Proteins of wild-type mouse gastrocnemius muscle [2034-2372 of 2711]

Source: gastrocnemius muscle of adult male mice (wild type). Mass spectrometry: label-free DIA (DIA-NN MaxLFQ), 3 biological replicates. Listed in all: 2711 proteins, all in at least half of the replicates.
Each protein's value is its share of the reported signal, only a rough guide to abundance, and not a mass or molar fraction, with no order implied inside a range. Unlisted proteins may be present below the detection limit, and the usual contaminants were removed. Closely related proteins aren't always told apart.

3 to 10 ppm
* Abcd2
* Abcg2
* Ablim1
* Abra
* Acin1
* Acox1
* Acy3
* Adprs
* Aebp1
* Afg3l1
* Agfg1
* Agk
* Ahcyl2/Ahcyl1
* Akt1/Akt2
* Aldh1l1
* Aldh1l2
* Aldh3a2
* Alyref
* Amacr
* Ambp
* Amy1
* Ank2
* Anpep
* Ap1m1
* Api5
* Apoe
* Appl1
* Araf
* Arhgap17
* Arpc5
* Asl
* Ate1
* Atp13a1
* Atp6v0a1
* Atp6v1c1
* Atp8a1
* Atpaf2
* Brcc3
* Bub3
* Camk1
* Cbx3
* Ccdc134
* Ccny
* Ccs
* Cdc37
* Cdh5
* CEFIP
* Cfi
* Chmp2a
* Chp1
* Cilp2
* Cirbp
* Clasp1
* Clasp2
* Clec3b
* Clic4
* Clpx
* Cnn3
* Col4a1
* Coro1c
* Coro7
* Cox17
* Cpe
* Cpne3
* Crym
* Cspg4
* Cstb
* Ctnnd1
* Ctsl
* Ctsz
* Cul4b/Cul4a
* Cyfip1
* Cygb
* Dap3
* Dars2
* Dbnl
* Dcps
* Dctn6
* Ddx17
* Ddx21
* Deptor
* Dhrs7
* Dhx15
* Diablo
* Dis3l2
* Dkc1
* Dmac1
* Dnajb2
* Dpp9
* Dtd1
* Ears2
* Echdc1
* Echdc3
* Ecm1
* Edc4
* Eea1
* Efemp1
* Eftud2
* Egln1
* Eif2b2
* Eif4g3
* Elp1
* Emc4
* Entpd1
* Entpd2
* Eps15
* Eps15l1
* Ermp1
* Esyt2
* Exoc2
* Fah
* Fam114a2
* FAM120A
* Fam120c
* Fbxo6
* Filip1
* Flot2
* Fmo1
* Fmo2
* Fscn1
* G6pdx
* Gaa
* Galk1
* Gamt
* Gatb
* Gde1
* Get4
* Gimap4
* Glg1
* Gmppa
* Gnl1
* Grsf1
* Gtf2i
* Hexb
* Hk1
* Hnrnpa0
* Hspa4l
* Hypk
* Iba57
* Igbp1
* Igkv12-41
* Ilf3
* Iqgap1
* Islr
* Ist1
* Itga1
* Itih5
* Kctd12
* Lactb2
* Lclat1
* Ldhd
* Lman2l
* Lpin1
* Lpp
* Lrrc39
* Lsm4
* Maip1
* Man2c1
* Manf
* Map1s
* Mapre2
* Mars2
* Mfap5
* Mgll
* Mia2
* Mindy1
* Mocs2
* Mrpl1
* Mrpl10
* Mrpl11
* Mrpl19
* Mrpl22
* Mrpl23
* Mrpl27
* Mrpl3
* Mrpl39
* Mrpl4
* Mrpl40
* Mrpl50
* Mrpl53
* Mrpl58
* Mrps15
* Mrps18a
* Mrps2
* Mrps24
* Mrps26
* Mrps31
* Msi2
* Mstn
* Mtpn
* Mtres1
* Mydgf
* Nadk2
* Ncam1
* Ndufaf1
* Ndufaf2
* Ndufaf4
* Ndufaf6
* Ngly1
* Nhlrc2
* Niban1
* Nop56
* Nop58
* Npl
* Nrdc
* Nudt21
* Nudt6
* Nup93
* Ociad2
* Ogfr
* Optn
* Osgep
* P01644 (Ig kappa chain V-V region HP R16.7)
* P04940 (Ig kappa chain V-VI region NQ2-17.4.1)
* Pafah1b2
* Pakap
* Paox
* Parvb
* Pde12
* Pecam1
* Pelo
* Pex14
* Pex19
* Pfdn5
* Pigs
* Pin1
* Pin4
* Pir
* Plcl2
* Pnp
* Poglut1
* Popdc1
* Ppp1r12a
* Ppp2r5e
* Ppp6r3
* Prg2
* Prorsd1
* Prrc1
* Psmg1
* Ptrh2
* Pycr3
* Rab1b
* Ranbp2
* Rars2
* Rbbp7
* Rcn3
* Rdh13
* Retreg3
* Rheb
* Rhot1
* Rhot2
* Rps6kb2
* Rsl1d1
* S100a4
* Safb
* Sec13
* Sec23ip
* Sec31a
* Sec31b
* Sec61a1
* Selenof
* Sephs2
* Septin9
* Serhl
* Serpina3n
* Serpind1
* Sf3b1
* Sh3kbp1
* Skt
* Slc25a15
* Slc30a9
* Slk
* Snrnp200
* Snrpd2
* Snx27
* Snx5
* Sorbs3
* Spag7
* Spart
* Srp68
* Steap3
* Stx7
* Syne2
* Syngr1
* Tacc2
* Tango2
* Tbc1d1
* Tbca
* Tbcel
* Tcea3
* Tfrc
* Thbs1
* Them4
* Thnsl2
* Thrap3
* Timm21
* Timm8a1
* Tinagl1
* Tjp1
* Tmem177
* Tmem33
* Tnc
* Tnks1bp1
* Tnmd
* Tnpo1
* Tpmt
* Tppp
* Trabd
* Trmt112
* Trmu
* Trnt1
* Tsn
* Ttc38
* Ttll12
* Tubb6
* Uba6
* Ubap2l
* Ube2o
* Ubfd1
* Ubqln1
* Ubr3
* Ufl1
* Ugdh
* Uros
* Usp2
* Usp24
* Usp7
* Vamp3
* Vcan
* Vps13a
* Vps37c
* Vta1
* Vwa1
* Wdr26
* Wdr77
* Wipi2
* Wwp1
* Yme1l1
* Ythdf3/Ythdf2